**SAE1 SUMO-activating enzyme subunit 1 in Homo sapiens (entries 1 to 252 of 1009)**

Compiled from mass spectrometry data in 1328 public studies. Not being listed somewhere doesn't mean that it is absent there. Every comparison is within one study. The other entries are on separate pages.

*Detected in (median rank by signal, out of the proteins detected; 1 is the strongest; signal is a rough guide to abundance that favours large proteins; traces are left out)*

BeWo b30 cells	rank 160 of 4000 (1 study)
neurons	rank 240 of 5800 (1 study)
SEM cells	rank 290 of 8100 (1 study)
double-positive cells	rank 260 of 5800 (1 study)
head and neck squamous cell carcinoma tumor	rank 340 of 9200 (1 study)
iPSC-derived neuronal cells	rank 330 of 7600 (1 study)
KBM-7 cells	rank 340 of 7500 (1 study)
U1 cells (Homo sapiens with Human immunodeficiency virus 1)	rank 320 of 6400 (1 study)
urothelial cells	rank 350 of 7500 (1 study)
renal proximal tubular epithelial cells (Homo sapiens with BK polyomavirus)	rank 360 of 7500 (1 study)
K029A cells	rank 340 of 6600 (1 study)
renal proximal tubular epithelial cells	rank 360 of 7500 (1 study)
MEL202 R625G-DEG cells	rank 370 of 7900 (1 study)
WaGa cells (Homo sapiens with Merkel cell polyomavirus)	rank 270 of 4200 (1 study)
urothelial cells (Homo sapiens with BK polyomavirus)	rank 360 of 7500 (1 study)
telencephalic organoids	rank 320 of 5900 (1 study)
293T cells (Homo sapiens with Severe acute respiratory syndrome coronavirus 2)	rank 370 of 7600 (1 study)
SET-2 cells	rank 330 of 5900 (1 study)
PeTa cells	rank 260 of 3700 (1 study)
TEX cells	rank 370 of 6800 (1 study)
KG-1a cells	rank 360 of 6000 (1 study)
A673 cells	rank 370 of 5900 (2 studies, 290 to 450)
Huh7 cells (Homo sapiens with SARS coronavirus)	rank 390 of 6500 (1 study)
cervical squamous cell carcinoma cells	rank 390 of 6300 (1 study)
A549-hACE2 cells (Homo sapiens with Severe acute respiratory syndrome coronavirus 2)	rank 400 of 6700 (1 study)
NALM-6 cells	rank 440 of 8100 (1 study)
A549 cells (Homo sapiens with Simian adenovirus Y25 with Severe acute respiratory syndrome coronavirus 2)	rank 400 of 6400 (1 study)
A549-hACE2 cells	rank 410 of 6700 (1 study)
fibroblasts (Homo sapiens with Human betaherpesvirus 5)	rank 420 of 6900 (1 study)
C3A cells	rank 300 of 3400 (1 study)
EOL-1 cells	rank 390 of 5900 (1 study)
JJN-3 cells	rank 490 of 8400 (1 study)
mesangial cells	rank 440 of 6800 (1 study)
OCI-Ly1 cells	rank 480 of 7900 (1 study)
CD4+CCR6+ T cells	rank 380 of 5000 (1 study)
SK-HEP-1 cells	rank 330 of 3600 (1 study)
Ewing sarcoma xenograft tumors (Homo sapiens with Mus musculus)	rank 410 of 5600 (1 study)
sputum	rank 280 of 2600 (1 study)
differentiated neural progenitor cells	rank 420 of 5900 (1 study)
Huh-7 Lunet cells	rank 290 of 2700 (1 study)
SW480 and SW620 cells	rank 340 of 3700 (1 study)
HEK293 Flp-In cells	rank 520 of 8400 (1 study)
KARPAS-45 cells	rank 330 of 3400 (1 study)
MKL-1 cells (Homo sapiens with Merkel cell polyomavirus)	rank 360 of 3900 (1 study)
mammary epithelial and breast cancer cell lines	rank 380 of 4300 (1 study)
Ewing sarcoma cells	rank 500 of 7300 (1 study)
Hep3B2.1-7 cells	rank 480 of 6600 (1 study)
retinal pigment epithelium	rank 500 of 7100 (1 study)
A549 cells (Homo sapiens with Influenza A virus)	rank 500 of 7100 (4 studies, 370 to 720)
prostate tumor orthograft (Homo sapiens with Mus musculus)	rank 320 of 3000 (1 study)
ALL-SIL cells	rank 340 of 3300 (1 study)
RS4;11 cells	rank 460 of 5800 (1 study)
melanoma	rank 520 of 7300 (3 studies, 260 to 1900)
A549 cells (Homo sapiens with Human adenovirus C serotype 5)	rank 450 of 5600 (1 study)
MCF7 and T47D cells	rank 530 of 7400 (1 study)
LOUCY cells	rank 380 of 3600 (1 study)
P12-ICHIKAWA cells	rank 360 of 3300 (1 study)
MD55A3 cells	rank 550 of 7700 (1 study)
HLE-B3 cells	rank 430 of 4600 (1 study)
GP2d cells	rank 500 of 6200 (1 study)
cancer cell lines	rank 530 of 6900 (2 studies, 510 to 550)
A549 cells	rank 500 of 6200 (32 studies, middle half 380 to 650)
Flp-In 293 cells	rank 560 of 7700 (1 study)
UT-7 cells	rank 500 of 5900 (1 study)
NCI-H1568 cells	rank 550 of 7200 (1 study)
iPSC-derived neural cells	rank 590 of 8300 (1 study)
HFFF-TERT fibroblasts (Homo sapiens with Vaccinia virus)	rank 540 of 6900 (2 studies, 460 to 620)
LP-1 cells	rank 590 of 8100 (1 study)
HFFF-TERT fibroblasts	rank 540 of 6900 (2 studies, 450 to 640)
HPB-ALL cells	rank 380 of 3200 (1 study)
embryoid bodies	rank 560 of 7200 (1 study)
SaOS-2 cells	rank 560 of 7000 (1 study)
OPM-2 cells	rank 610 of 8100 (1 study)
Mono-Mac-6 cells	rank 520 of 6000 (1 study)
VCaP cells	rank 540 of 6300 (2 studies, 260 to 830)
293T cells	rank 500 of 5400 (2 studies, 370 to 630)
Calu-3 cells (Homo sapiens with Severe acute respiratory syndrome coronavirus 2)	rank 590 of 7400 (4 studies, 470 to 670)
MOLT-4 cells	rank 510 of 5600 (2 studies, 500 to 530)
neural progenitor cells	rank 520 of 5700 (5 studies, 230 to 850)
iPSC-derived midbrain progenitor cells	rank 560 of 6700 (1 study)
OSU-CLL cells	rank 200 of 840 (1 study)
iPSC-derived dopaminergic neurons	rank 650 of 8800 (1 study)
naive T cells	rank 510 of 5400 (1 study)
PL-21 cells	rank 530 of 5700 (1 study)
COR-L24 cells	rank 650 of 8500 (1 study)
neural stem cells	rank 660 of 8400 (2 studies, 490 to 820)
H9 embryonic stem cells	rank 490 of 4600 (1 study)
VL-17A cells	rank 570 of 6100 (1 study)
CD34+ hematopoietic stem/progenitor cells	rank 610 of 7000 (1 study)
ME-1 cells	rank 560 of 5800 (1 study)
fibroblasts (Homo sapiens with human cytomegalovirus)	rank 590 of 6600 (1 study)
QBI-293 cells	rank 610 of 7000 (1 study)
MM6 cells	rank 560 of 5900 (1 study)
pancreatic cancer cell lines	rank 440 of 3500 (1 study)
stem cell-derived cerebral organoids	rank 550 of 5600 (1 study)
T-REx-293 cells	rank 630 of 7100 (2 studies, 490 to 760)
Merkel cell carcinoma xenograft tumor (Homo sapiens with Mus musculus)	rank 770 of 11000 (1 study)
mobilized peripheral blood CD34+ cells	rank 680 of 8300 (1 study)
induced neurons	rank 570 of 5900 (5 studies, 330 to 1300)
MUTZ-3 cells	rank 480 of 4200 (1 study)
WM239A cells	rank 640 of 7200 (1 study)
fibroblasts (Homo sapiens with Murine respirovirus)	rank 650 of 7300 (1 study)
H1688 cells	rank 350 of 2200 (1 study)
MNT-1 cells	rank 580 of 5800 (2 studies, 280 to 870)
HepAD38 cells	rank 510 of 4400 (1 study)
A549-ACE2 cells	rank 580 of 5700 (3 studies, 550 to 910)
A549-ACE2 cells (Homo sapiens with Severe acute respiratory syndrome coronavirus 2)	rank 580 of 5700 (3 studies, 510 to 950)
A549 cells (Homo sapiens with Influenza B virus)	rank 570 of 5300 (1 study)
SH-SY5Y cells	rank 660 of 7100 (16 studies, middle half 510 to 720)
synovial membrane	rank 660 of 7000 (1 study)
SK-MEL-147 cells	rank 710 of 8000 (1 study)
memory T cells	rank 590 of 5500 (1 study)
LS1034 cells	rank 710 of 7900 (1 study)
leukemic stem/progenitor cells	rank 710 of 7800 (1 study)
H1792 cells	rank 430 of 2900 (1 study)
Kasumi-1 cells	rank 540 of 4500 (3 studies, 520 to 830)
HaCaT cells (Homo sapiens with Human alphaherpesvirus 1)	rank 620 of 5800 (1 study)
Expi293F cells	rank 470 of 3400 (1 study)
HEL92.1.7 cells	rank 620 of 5800 (1 study)
lymphoma cell lines	rank 790 of 9100 (1 study)
MV4-11 cells	rank 660 of 6300 (6 studies, 330 to 1100)
pancreatic duct-like organoids	rank 590 of 5200 (2 studies, 420 to 770)
SNU-C5 cells (Homo sapiens with Escherichia coli)	rank 790 of 9100 (1 study)
Calu-3 cells	rank 720 of 7400 (2 studies, 650 to 790)
SNU-C5 cells	rank 740 of 8000 (1 study)
chronic lymphocytic leukemia cells	rank 520 of 3800 (3 studies, 390 to 820)
HFFF-TERT fibroblasts (Homo sapiens with human cytomegalovirus)	rank 640 of 5800 (1 study)
cultured breast cell line	rank 700 of 6900 (1 study)
BLM cells	rank 740 of 7700 (1 study)
iPSC-derived retinal pigment epithelium	rank 730 of 7600 (1 study)
HMy2.C1R cells	rank 740 of 7700 (1 study)
naive pluripotent stem cells	rank 550 of 4300 (1 study)
metastatic pancreatic ductal adenocarcinoma tumor	rank 700 of 7000 (1 study)
NBL-S cells	rank 520 of 3900 (1 study)
kidney tubular epithelial cells	rank 810 of 9200 (1 study)
NB4 cells	rank 590 of 4900 (2 studies, 410 to 770)
OCI-AML2 cells	rank 620 of 5200 (2 studies, 440 to 800)
Caco-2 cells (Homo sapiens with Severe acute respiratory syndrome coronavirus 2)	rank 610 of 5100 (4 studies, 400 to 790)
NB1 cells	rank 780 of 8300 (2 studies, 310 to 1200)
thymus	rank 470 of 3100 (1 study)
urothelial tumoroids	rank 530 of 3800 (1 study)
osteosarcoma cells	rank 730 of 7100 (1 study)
skin-derived mast cells	rank 550 of 4100 (1 study)
urothelial tumor cells	rank 530 of 3700 (1 study)
KG-1 cells	rank 680 of 6000 (1 study)
NT2-D1 cells	rank 610 of 4800 (1 study)
RC-K8 cells	rank 780 of 7800 (1 study)
MAST109 cells	rank 820 of 8700 (1 study)
RD cells (Homo sapiens with Enterovirus A71)	rank 450 of 2600 (1 study)
AC16 cells (Homo sapiens with Severe acute respiratory syndrome coronavirus 2)	rank 580 of 4400 (1 study)
SNU-423 cells	rank 720 of 6600 (1 study)
K562 cells	rank 680 of 5900 (24 studies, middle half 450 to 890)
cerebral organoids	rank 650 of 5400 (9 studies, middle half 490 to 840)
iPSC-derived podocytes	rank 520 of 3400 (1 study)
ML-2 cells	rank 680 of 5800 (1 study)
HFFF-TERT fibroblasts (Homo sapiens with Human betaherpesvirus 5)	rank 740 of 7000 (2 studies, 700 to 790)
HAP1 cells	rank 750 of 7000 (12 studies, middle half 480 to 840)
nasal mucosa	rank 560 of 4000 (1 study)
PEER cells	rank 520 of 3400 (1 study)
pluripotent stem cells	rank 670 of 5600 (1 study)
Flp-In T-REx 293 cells	rank 820 of 8300 (1 study)
PLB-985 cells	rank 690 of 5900 (1 study)
HEK293 cells	rank 660 of 5300 (54 studies, middle half 450 to 770)
A375 cells	rank 680 of 5600 (16 studies, middle half 480 to 970)
iPS cells	rank 520 of 3400 (5 studies, 310 to 1400)
1321N1 cells	rank 940 of 11000 (1 study)
tumor	rank 720 of 6200 (1 study)
HT-1080 cells	rank 650 of 5000 (5 studies, 450 to 900)
iPSC-derived astrocytes (Homo sapiens with JC polyomavirus)	rank 790 of 7600 (1 study)
iPSC-derived cardiac cells	rank 760 of 6800 (1 study)
NCI-H929 cells	rank 850 of 8500 (1 study)
neural stem cell spheroids	rank 480 of 2600 (1 study)
U937 cells	rank 680 of 5400 (6 studies, 290 to 1000)
22Rv1 cells	rank 660 of 5100 (9 studies, middle half 570 to 1100)
SW480 cells	rank 740 of 6500 (9 studies, middle half 600 to 940)
UPMM3 cells	rank 530 of 3200 (1 study)
1BR3-hTERT cells	rank 800 of 7400 (1 study)
C-28/I2 cells	rank 580 of 3800 (1 study)
induced pluripotent stem cells	rank 780 of 7000 (20 studies, middle half 640 to 970)
SW620 cells	rank 670 of 5000 (6 studies, 290 to 840)
TT cells	rank 850 of 8100 (1 study)
IMR-32 cells	rank 530 of 3200 (1 study)
LM3 cells	rank 680 of 5300 (1 study)
giant cell tumor of bone cells	rank 790 of 7000 (1 study)
hematopoietic stem cells	rank 560 of 3500 (1 study)
hESC-derived organoids	rank 800 of 7200 (1 study)
LUHMES cells	rank 650 of 4700 (2 studies, 380 to 920)
KCNR cells	rank 880 of 8700 (1 study)
SIG-M5 cells	rank 730 of 5800 (1 study)
A549 cells (Homo sapiens with Severe acute respiratory syndrome coronavirus 2)	rank 610 of 4100 (4 studies, 410 to 960)
T2 cells	rank 650 of 4700 (1 study)
MDA-MB-468 cells	rank 720 of 5600 (5 studies, 440 to 730)
SK-MEL-239 cells	rank 660 of 4700 (1 study)
testis	rank 600 of 3900 (2 studies, 290 to 900)
OCI-AML3 cells	rank 630 of 4300 (3 studies, 470 to 760)
mammary xenograft tumor (Homo sapiens with Mus musculus)	rank 870 of 8100 (1 study)
SD-1 cells	rank 730 of 5700 (1 study)
CCRF-CEM cells	rank 590 of 3600 (1 study)
low-grade serous ovarian carcinoma cell lines	rank 720 of 5500 (1 study)
BT-549 cells	rank 750 of 5900 (4 studies, 460 to 1200)
OCI-AML5 cells	rank 750 of 5900 (1 study)
JeKo-1 cells	rank 730 of 5500 (1 study)
HEK293T cells	rank 670 of 4700 (50 studies, middle half 500 to 1000)
cortical organoids	rank 680 of 4800 (5 studies, 380 to 1200)
HEK293A cells	rank 650 of 4400 (1 study)
Mast97 cells	rank 920 of 8700 (1 study)
iPSC-derived endothelial cells	rank 810 of 6700 (1 study)
MRC-5 cells (Homo sapiens with Simian adenovirus Y25 with Severe acute respiratory syndrome coronavirus 2)	rank 760 of 5900 (1 study)
MOLT-16 cells	rank 580 of 3400 (1 study)
Hs 578T cells	rank 760 of 5600 (2 studies, 360 to 1100)
A431/CCKBR cells	rank 600 of 3500 (1 study)
gastric cancer cell lines	rank 880 of 7500 (1 study)
GSC456 glioblastoma stem cells	rank 850 of 7000 (1 study)
cancer-associated fibroblasts	rank 830 of 6700 (2 studies, 770 to 900)
H4 cells	rank 730 of 5100 (1 study)
SU.86.86 cells	rank 910 of 7900 (1 study)
DAOY cells	rank 790 of 5900 (2 studies, 690 to 890)
breast	rank 800 of 5900 (3 studies, 730 to 1900)
OKF6/TERT1 cells	rank 670 of 4100 (1 study)
KMS-34 cells	rank 710 of 4700 (1 study)
CD34+ bone marrow cells	rank 670 of 4100 (1 study)
SK-MEL-28 cells	rank 870 of 7000 (2 studies, 860 to 880)
MM.1S cells	rank 790 of 5600 (8 studies, middle half 750 to 840)
embryonic stem cells	rank 880 of 7100 (6 studies, 690 to 1500)
B-ALL cells	rank 450 of 1800 (1 study)
NCH82 cells	rank 540 of 2600 (1 study)
HFFF2 cells (Homo sapiens with Human betaherpesvirus 5)	rank 870 of 6800 (1 study)
NLF cells	rank 630 of 3600 (1 study)
Panc-1 cells	rank 790 of 5600 (8 studies, middle half 610 to 890)
bone marrow plasma cells	rank 740 of 4900 (2 studies, 260 to 1200)
Huh7 cells	rank 890 of 7200 (11 studies, middle half 750 to 1100)
A-498 cells	rank 770 of 5300 (2 studies, 710 to 840)
UM-UC-3 cells	rank 680 of 4100 (2 studies, 440 to 920)
medulloblastoma	rank 930 of 7700 (2 studies, 530 to 1300)
patient-derived glioblastoma cells	rank 680 of 4100 (1 study)
glioma stem cells	rank 890 of 7000 (3 studies, 520 to 2000)
HCCLM3 cells	rank 810 of 5800 (1 study)
SK-N-BE(2)-C cells	rank 740 of 4700 (1 study)
brain organoids (Homo sapiens with Oropouche virus)	rank 780 of 5200 (1 study)
LN-18 cells	rank 510 of 2300 (1 study)
iPSC-derived myoblasts	rank 810 of 5700 (1 study)
ovarian clear cell carcinoma cells	rank 840 of 6100 (1 study)
iPSC-derived cardiomyocyte differentiation culture	rank 710 of 4400 (1 study)
SK-N-SH cells (Homo sapiens with Severe acute respiratory syndrome coronavirus 2)	rank 740 of 4600 (1 study)
ventricular zone	rank 550 of 2600 (1 study)
PANC-1 and stellate cell co-culture	rank 510 of 2200 (1 study)
NCI-H838 cells	rank 610 of 3100 (1 study)
teratoma	rank 640 of 3400 (1 study)
OECM-1 cells	rank 890 of 6700 (1 study)
WM-266-4 cells	rank 540 of 2500 (1 study)
THP-1 macrophages (Homo sapiens with Vaccinia virus)	rank 930 of 7200 (1 study)
SUP-T1 cells	rank 570 of 2700 (2 studies, 560 to 580)